## Streptomyces coelicolor SCO4173 (Uncharacterized protein)

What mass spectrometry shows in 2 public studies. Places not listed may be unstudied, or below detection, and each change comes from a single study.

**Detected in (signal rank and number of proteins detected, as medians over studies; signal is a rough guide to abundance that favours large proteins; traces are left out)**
cultured cells	#770 of 1900 (2 studies, 690 to 840)

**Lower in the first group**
strain 2H1I vs wild type, in Streptomyces coelicolor colonies grown on SFM agar: 2.6x (n=3)
strain 9H1A vs wild type, in Streptomyces coelicolor colonies grown on SFM agar: 3.5x (n=3)